PF3D7_0530200, Phosphoenolpyruvate/phosphate translocator, Plasmodium falciparum [Q8I0U9]

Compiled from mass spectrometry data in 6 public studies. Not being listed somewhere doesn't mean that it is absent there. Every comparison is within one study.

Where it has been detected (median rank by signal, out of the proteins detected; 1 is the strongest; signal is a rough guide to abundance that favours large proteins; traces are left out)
- gametocytes | no. 1300 of 4300 (1 study)
- cultured cells | no. 1400 of 3800 (2 studies, 1100 to 1600)
- stage V gametocytes | no. 1200 of 2300 (1 study)
- cultured cells (Plasmodium falciparum with Homo sapiens) | no. 1400 of 2500 (1 study)
- asexual blood stage (Plasmodium falciparum with Homo sapiens) | no. 2400 of 5900 (1 study)

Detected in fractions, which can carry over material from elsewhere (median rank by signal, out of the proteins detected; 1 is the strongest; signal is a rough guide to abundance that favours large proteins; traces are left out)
- gametocytes, 35-45% sucrose fraction | no. 320 of 1700 (1 study)
- gametocytes, 25-35% sucrose fraction | no. 360 of 1600 (1 study)
- gametocytes, 45-60% sucrose fraction | no. 400 of 1700 (1 study)

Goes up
- GD1 knockout vs wild type, day 5 — Plasmodium falciparum gametocytes in cultured human red blood cells — 1.5x (n=5)